Homo sapiens GCOM2, Putative GRINL1B complex locus protein 2

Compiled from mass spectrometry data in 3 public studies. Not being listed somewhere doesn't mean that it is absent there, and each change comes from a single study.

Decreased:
- day 7 of differentiation vs day 0 iPSCs, in human Ff-I01 iPSCs differentiated into hepatocyte-like cells in 2D culture: 2.1x (n=3)
- day 9 of differentiation vs day 0 iPSCs, in human Ff-I01 iPSCs differentiated into hepatocyte-like cells in 2D culture: 1.5x (n=3)
- day 11 of differentiation vs day 0 iPSCs, in human Ff-I01 iPSCs differentiated into hepatocyte-like cells in 2D culture: 1.7x (n=3)
- day 13 of differentiation vs day 0 iPSCs, in human Ff-I01 iPSCs differentiated into hepatocyte-like cells in 2D culture: 1.9x (n=3)
- day 17 of differentiation vs day 0 iPSCs, in human Ff-I01 iPSCs differentiated into hepatocyte-like cells in 2D culture: 2.9x (n=2)
- palbociclib alone (enlarged) vs palbociclib plus Torin1 for 6 days, in human RPE1 cells arrested in G1 with palbociclib: 1.7x (n=3)
- enlarged cells vs contact-inhibited cells, both in palbociclib for 6 days, in human RPE1 cells arrested in G1 with palbociclib: 2.1x (n=3)

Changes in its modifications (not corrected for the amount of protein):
- S179 phosphorylation (Q9BZD3): 30 min anti-IgM stimulation vs unstimulated, both with DMSO solvent, in human BL-2 Burkitt lymphoma cells: 1.7x higher (n=2)